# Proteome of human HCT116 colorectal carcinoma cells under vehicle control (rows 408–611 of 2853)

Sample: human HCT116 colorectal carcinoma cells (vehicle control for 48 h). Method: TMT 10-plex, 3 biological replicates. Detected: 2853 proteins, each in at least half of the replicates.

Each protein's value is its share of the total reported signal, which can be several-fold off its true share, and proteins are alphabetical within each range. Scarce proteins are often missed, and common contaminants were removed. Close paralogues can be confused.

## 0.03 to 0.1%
{"symbol": "ABHD10", "protein": "Palmitoyl-protein thioesterase ABHD10, mitochondrial"}
{"symbol": "ACO1", "protein": "Cytoplasmic aconitate hydratase"}
{"symbol": "ACOT7", "protein": "Cytosolic acyl coenzyme A thioester hydrolase"}
{"symbol": "ACSL3", "protein": "Fatty acid CoA ligase Acsl3"}
{"symbol": "ADSS2", "protein": "Adenylosuccinate synthetase isozyme 2"}
{"symbol": "AHSA1", "protein": "Activator of 90 kDa heat shock protein ATPase homolog 1"}
{"symbol": "ALDH7A1", "protein": "Alpha-aminoadipic semialdehyde dehydrogenase"}
{"symbol": "ALDOC", "protein": "Fructose-bisphosphate aldolase C"}
{"symbol": "ANP32B", "protein": "Acidic leucine-rich nuclear phosphoprotein 32 family member B"}
{"symbol": "ANXA11", "protein": "Annexin A11"}
{"symbol": "AP3D1", "protein": "AP-3 complex subunit delta-1"}
{"symbol": "APEH", "protein": "Acylamino-acid-releasing enzyme"}
{"symbol": "APMAP", "protein": "Adipocyte plasma membrane-associated protein"}
{"symbol": "ARCN1", "protein": "Coatomer subunit delta"}
{"symbol": "ASPH", "protein": "Aspartyl/asparaginyl beta-hydroxylase"}
{"symbol": "ATAD3A", "protein": "ATPase family AAA domain-containing protein 3A"}
{"symbol": "ATP5F1C", "protein": "ATP synthase F(1) complex subunit gamma, mitochondrial"}
{"symbol": "ATP5PD", "protein": "ATP synthase peripheral stalk subunit d, mitochondrial"}
{"symbol": "ATP5PO", "protein": "ATP synthase peripheral stalk subunit OSCP, mitochondrial"}
{"symbol": "BANF1", "protein": "Barrier-to-autointegration factor"}
{"symbol": "CALU", "protein": "Calumenin"}
{"symbol": "CAPN2", "protein": "Calpain-2 catalytic subunit"}
{"symbol": "CAPNS1", "protein": "Calpain small subunit 1"}
{"symbol": "CAPRIN1", "protein": "Caprin-1"}
{"symbol": "CAPZA1", "protein": "F-actin-capping protein subunit alpha-1"}
{"symbol": "CHORDC1", "protein": "Cysteine and histidine-rich domain-containing protein 1"}
{"symbol": "CKAP4", "protein": "Cytoskeleton-associated protein 4"}
{"symbol": "CKAP5", "protein": "Cytoskeleton-associated protein 5"}
{"symbol": "CORO1C", "protein": "Coronin-1C"}
{"symbol": "CS", "protein": "Citrate synthase, mitochondrial"}
{"symbol": "CTNNA1", "protein": "Catenin alpha-1"}
{"symbol": "CTNND1", "protein": "Catenin delta-1"}
{"symbol": "CTPS1", "protein": "CTP synthase 1"}
{"symbol": "CTSD", "protein": "Cathepsin D"}
{"symbol": "CTTN", "protein": "Src substrate cortactin"}
{"symbol": "CYB5B", "protein": "Cytochrome b5 type B"}
{"symbol": "CYB5R3", "protein": "NADH-cytochrome b5 reductase 3"}
{"symbol": "DBI", "protein": "Acyl-CoA-binding protein"}
{"symbol": "DDOST", "protein": "Dolichyl-diphosphooligosaccharide--protein glycosyltransferase 48 kDa subunit"}
{"symbol": "DDX18", "protein": "ATP-dependent RNA helicase DDX18"}
{"symbol": "DDX6", "protein": "Probable ATP-dependent RNA helicase DDX6"}
{"symbol": "DIAPH1", "protein": "Protein diaphanous homolog 1"}
{"symbol": "DKC1", "protein": "H/ACA ribonucleoprotein complex subunit DKC1"}
{"symbol": "DNAJB1", "protein": "DnaJ homolog subfamily B member 1"}
{"symbol": "DNM1L", "protein": "Dynamin-1-like protein"}
{"symbol": "DNMT1", "protein": "DNA (cytosine-5)-methyltransferase 1"}
{"symbol": "DRG1", "protein": "Developmentally-regulated GTP-binding protein 1"}
{"symbol": "DSTN", "protein": "Destrin"}
{"symbol": "EEF1A2", "protein": "Elongation factor 1-alpha 2"}
{"symbol": "EIF3I", "protein": "Eukaryotic translation initiation factor 3 subunit I"}
{"symbol": "EIF4G2", "protein": "Eukaryotic translation initiation factor 4 gamma 2"}
{"symbol": "ELAVL1", "protein": "ELAV-like protein 1"}
{"symbol": "ELOB", "protein": "Elongin-B"}
{"symbol": "ERO1A", "protein": "ERO1-like protein alpha"}
{"symbol": "ERP29", "protein": "Endoplasmic reticulum resident protein 29"}
{"symbol": "ESD", "protein": "S-formylglutathione hydrolase"}
{"symbol": "ETF1", "protein": "Eukaryotic peptide chain release factor subunit 1"}
{"symbol": "ETFB", "protein": "Electron transfer flavoprotein subunit beta"}
{"symbol": "FARSB", "protein": "Phenylalanine--tRNA ligase beta subunit"}
{"symbol": "FBLL1", "protein": "RNA 2'-O-methyltransferase FBLL1"}
{"symbol": "FEN1", "protein": "Flap endonuclease 1"}
{"symbol": "FUBP1", "protein": "Far upstream element-binding protein 1"}
{"symbol": "G3BP1", "protein": "Ras GTPase-activating protein-binding protein 1"}
{"symbol": "GEMIN5", "protein": "Gem-associated protein 5"}
{"symbol": "GLG1", "protein": "Golgi apparatus protein 1"}
{"symbol": "GLOD4", "protein": "Glyoxalase domain-containing protein 4"}
{"symbol": "GMPS", "protein": "GMP synthase [glutamine-hydrolyzing]"}
{"symbol": "GPD2", "protein": "Glycerol-3-phosphate dehydrogenase, mitochondrial"}
{"symbol": "GRB2", "protein": "Growth factor receptor-bound protein 2"}
{"symbol": "GSR", "protein": "Glutathione reductase, mitochondrial"}
{"symbol": "GTF2F2", "protein": "General transcription factor IIF subunit 2"}
{"symbol": "GTF2I", "protein": "General transcription factor II-I"}
{"symbol": "H2BC21/H2BC3/H2BC17/…", "protein": "Histone H2B type 2-E"}
{"symbol": "HADHA", "protein": "Trifunctional enzyme subunit alpha, mitochondrial"}
{"symbol": "HDGF", "protein": "Hepatoma-derived growth factor"}
{"symbol": "HEATR1", "protein": "HEAT repeat-containing protein 1"}
{"symbol": "HINT1", "protein": "Adenosine 5'-monophosphoramidase HINT1"}
{"symbol": "HNRNPDL", "protein": "Heterogeneous nuclear ribonucleoprotein D-like"}
{"symbol": "HNRNPUL2", "protein": "Heterogeneous nuclear ribonucleoprotein U-like protein 2"}
{"symbol": "HSD17B10", "protein": "3-hydroxyacyl-CoA dehydrogenase type-2"}
{"symbol": "HSD17B4", "protein": "Peroxisomal multifunctional enzyme type 2"}
{"symbol": "IDH1", "protein": "Isocitrate dehydrogenase [NADP] cytoplasmic"}
{"symbol": "IGF2BP3", "protein": "Insulin-like growth factor 2 mRNA-binding protein 3"}
{"symbol": "IPO7", "protein": "Importin-7"}
{"symbol": "IPO9", "protein": "Importin-9"}
{"symbol": "ITGB4", "protein": "Integrin beta-4"}
{"symbol": "JPT1", "protein": "Jupiter microtubule associated homolog 1"}
{"symbol": "KHDRBS1", "protein": "KH domain-containing, RNA-binding, signal transduction-associated protein 1"}
{"symbol": "KPNA2", "protein": "Importin subunit alpha-1"}
{"symbol": "LARS1", "protein": "Leucine--tRNA ligase, cytoplasmic"}
{"symbol": "MAGEB2", "protein": "Melanoma-associated antigen B2"}
{"symbol": "MAPRE1", "protein": "Microtubule-associated protein RP/EB family member 1"}
{"symbol": "MRTO4", "protein": "mRNA turnover protein 4 homolog"}
{"symbol": "MSN", "protein": "Moesin"}
{"symbol": "MTDH", "protein": "Protein LYRIC"}
{"symbol": "MYH10", "protein": "Myosin-10"}
{"symbol": "MYL12A/MYL12B/MYL9", "protein": "Myosin regulatory light chain 12A"}
{"symbol": "MYO1C", "protein": "Unconventional myosin-Ic"}
{"symbol": "NAMPT", "protein": "Nicotinamide phosphoribosyltransferase"}
{"symbol": "NARS1", "protein": "Asparagine--tRNA ligase, cytoplasmic"}
{"symbol": "NAT10", "protein": "RNA cytidine acetyltransferase"}
{"symbol": "NOP2", "protein": "28S rRNA (cytosine(4447)-C(5))-methyltransferase"}
{"symbol": "NOP56", "protein": "Nucleolar protein 56"}
{"symbol": "NOP58", "protein": "Nucleolar protein 58"}
{"symbol": "NUMA1", "protein": "Nuclear mitotic apparatus protein 1"}
{"symbol": "NUP205", "protein": "Nuclear pore complex protein Nup205"}
{"symbol": "NUP93", "protein": "Nuclear pore complex protein Nup93"}
{"symbol": "PAFAH1B1", "protein": "Platelet-activating factor acetylhydrolase IB subunit beta"}
{"symbol": "PCBP2", "protein": "Poly(rC)-binding protein 2"}
{"symbol": "PDCD11", "protein": "Protein RRP5 homolog"}
{"symbol": "PDIA6", "protein": "Protein disulfide-isomerase A6"}
{"symbol": "PDLIM5", "protein": "PDZ and LIM domain protein 5"}
{"symbol": "PGM1", "protein": "Phosphoglucomutase-1"}
{"symbol": "PLIN3", "protein": "Perilipin-3"}
{"symbol": "PRDX5", "protein": "Peroxiredoxin-5, mitochondrial"}
{"symbol": "PREP", "protein": "Prolyl endopeptidase"}
{"symbol": "PRKAR1A", "protein": "cAMP-dependent protein kinase type I-alpha regulatory subunit"}
{"symbol": "PRPF19", "protein": "Pre-mRNA-processing factor 19"}
{"symbol": "PRPF40A", "protein": "Pre-mRNA-processing factor 40 homolog A"}
{"symbol": "PRPF6", "protein": "Pre-mRNA-processing factor 6"}
{"symbol": "PSAP", "protein": "Prosaposin"}
{"symbol": "PSMA5", "protein": "Proteasome subunit alpha type-5"}
{"symbol": "PSMA6", "protein": "Proteasome subunit alpha type-6"}
{"symbol": "PSMB1", "protein": "Proteasome subunit beta type-1"}
{"symbol": "PSMB5", "protein": "Proteasome subunit beta type-5"}
{"symbol": "PSMC1", "protein": "26S proteasome regulatory subunit 4"}
{"symbol": "PSMC4", "protein": "26S proteasome regulatory subunit 6B"}
{"symbol": "PSMC5", "protein": "26S proteasome regulatory subunit 8"}
{"symbol": "PSMC6", "protein": "26S proteasome regulatory subunit 10B"}
{"symbol": "PSMD1", "protein": "26S proteasome non-ATPase regulatory subunit 1"}
{"symbol": "PSMD12", "protein": "26S proteasome non-ATPase regulatory subunit 12"}
{"symbol": "PSMD5", "protein": "26S proteasome non-ATPase regulatory subunit 5"}
{"symbol": "PSME2", "protein": "Proteasome activator complex subunit 2"}
{"symbol": "PSPC1", "protein": "Paraspeckle component 1"}
{"symbol": "PYCR1", "protein": "Pyrroline-5-carboxylate reductase 1, mitochondrial"}
{"symbol": "RAB2A/RAB2B", "protein": "Ras-related protein Rab-2A"}
{"symbol": "RAC1/RAC3", "protein": "Ras-related C3 botulinum toxin substrate 1"}
{"symbol": "RANGAP1", "protein": "Ran GTPase-activating protein 1"}
{"symbol": "RAP1A", "protein": "Ras-related protein Rap-1A"}
{"symbol": "RBM14", "protein": "RNA-binding protein 14"}
{"symbol": "RBM17", "protein": "Splicing factor 45"}
{"symbol": "RCN1", "protein": "Reticulocalbin-1"}
{"symbol": "RFC2", "protein": "Replication factor C subunit 2"}
{"symbol": "RHOC/RHOA", "protein": "Rho-related GTP-binding protein RhoC"}
{"symbol": "RNH1", "protein": "Ribonuclease inhibitor"}
{"symbol": "RNPEP", "protein": "Aminopeptidase B"}
{"symbol": "RPA1", "protein": "Replication protein A 70 kDa DNA-binding subunit"}
{"symbol": "RPL10", "protein": "Large ribosomal subunit protein uL16"}
{"symbol": "RPL11", "protein": "Large ribosomal subunit protein uL5"}
{"symbol": "RPL12", "protein": "Large ribosomal subunit protein uL11"}
{"symbol": "RPL13A/RPL13AP3", "protein": "Large ribosomal subunit protein uL13"}
{"symbol": "RPL18A", "protein": "Large ribosomal subunit protein eL20"}
{"symbol": "RPL21", "protein": "Large ribosomal subunit protein eL21"}
{"symbol": "RPL34", "protein": "Large ribosomal subunit protein eL34"}
{"symbol": "RPL35", "protein": "Large ribosomal subunit protein uL29"}
{"symbol": "RPL36", "protein": "Large ribosomal subunit protein eL36"}
{"symbol": "RPN2", "protein": "Dolichyl-diphosphooligosaccharide--protein glycosyltransferase subunit 2"}
{"symbol": "RPS10/RPS10P5", "protein": "Small ribosomal subunit protein eS10"}
{"symbol": "RPS15A", "protein": "Small ribosomal subunit protein uS8"}
{"symbol": "RPS17", "protein": "Small ribosomal subunit protein eS17"}
{"symbol": "RPS19", "protein": "Small ribosomal subunit protein eS19"}
{"symbol": "RPS20", "protein": "Small ribosomal subunit protein uS10"}
{"symbol": "RPS23", "protein": "Small ribosomal subunit protein uS12"}
{"symbol": "RPS24", "protein": "Small ribosomal subunit protein eS24"}
{"symbol": "RPS6", "protein": "Small ribosomal subunit protein eS6"}
{"symbol": "RRBP1", "protein": "Ribosome-binding protein 1"}
{"symbol": "RSL1D1", "protein": "Ribosomal L1 domain-containing protein 1"}
{"symbol": "SARS1", "protein": "Serine--tRNA ligase, cytoplasmic"}
{"symbol": "SEPTIN9", "protein": "Septin-9"}
{"symbol": "SERBP1", "protein": "SERPINE1 mRNA-binding protein 1"}
{"symbol": "SF3A1", "protein": "Splicing factor 3A subunit 1"}
{"symbol": "SFN", "protein": "14-3-3 protein sigma"}
{"symbol": "SHTN1", "protein": "Shootin-1"}
{"symbol": "SKP1", "protein": "S-phase kinase-associated protein 1"}
{"symbol": "SMS", "protein": "Spermine synthase"}
{"symbol": "SNRNP40", "protein": "U5 small nuclear ribonucleoprotein 40 kDa protein"}
{"symbol": "SOD1", "protein": "Superoxide dismutase [Cu-Zn]"}
{"symbol": "SRP68", "protein": "Signal recognition particle subunit SRP68"}
{"symbol": "SRRM2", "protein": "Serine/arginine repetitive matrix protein 2"}
{"symbol": "SRRT", "protein": "Serrate RNA effector molecule homolog"}
{"symbol": "SRSF5", "protein": "Serine/arginine-rich splicing factor 5"}
{"symbol": "STMN1", "protein": "Stathmin"}
{"symbol": "STT3A", "protein": "Dolichyl-diphosphooligosaccharide--protein glycosyltransferase subunit STT3A"}
{"symbol": "SUGT1", "protein": "Protein SGT1 homolog"}
{"symbol": "TBCA", "protein": "Tubulin-specific chaperone A"}
{"symbol": "TBL3", "protein": "Transducin beta-like protein 3"}
{"symbol": "TCERG1", "protein": "Transcription elongation regulator 1"}
{"symbol": "THOP1", "protein": "Thimet oligopeptidase"}
{"symbol": "TMPO", "protein": "Lamina-associated polypeptide 2, isoform alpha"}
{"symbol": "TPD52L2", "protein": "Tumor protein D54"}
{"symbol": "TXNL1", "protein": "Thioredoxin-like protein 1"}
{"symbol": "TXNRD1", "protein": "Thioredoxin reductase 1, cytoplasmic"}
{"symbol": "U2AF2", "protein": "Splicing factor U2AF 65 kDa subunit"}
{"symbol": "UBA2", "protein": "SUMO-activating enzyme subunit 2"}
{"symbol": "UBE2N/UBE2NL", "protein": "Ubiquitin-conjugating enzyme E2 N"}
{"symbol": "UGDH", "protein": "UDP-glucose 6-dehydrogenase"}
{"symbol": "UPF1", "protein": "Regulator of nonsense transcripts 1"}
{"symbol": "UQCRC1", "protein": "Cytochrome b-c1 complex subunit 1, mitochondrial"}
{"symbol": "USP7", "protein": "Ubiquitin carboxyl-terminal hydrolase 7"}
{"symbol": "VAT1", "protein": "Synaptic vesicle membrane protein VAT-1 homolog"}
{"symbol": "VPS35", "protein": "Vacuolar protein sorting-associated protein 35"}
{"symbol": "YBX1", "protein": "Y-box-binding protein 1"}
{"symbol": "YWHAG", "protein": "14-3-3 protein gamma"}
{"symbol": "YWHAH", "protein": "14-3-3 protein eta"}